== Neurospora crassa NCU08535 Acetyl-CoA carboxylase ==

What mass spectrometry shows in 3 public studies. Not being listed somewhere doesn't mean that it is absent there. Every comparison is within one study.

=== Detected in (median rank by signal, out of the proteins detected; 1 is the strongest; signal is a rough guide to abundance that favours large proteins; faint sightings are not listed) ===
mycelium	rank 3 of 3600 (1 study)
conidia	rank 17 of 3600 (1 study)
cultured cells	rank 87 of 3200 (2 studies, 12 to 160)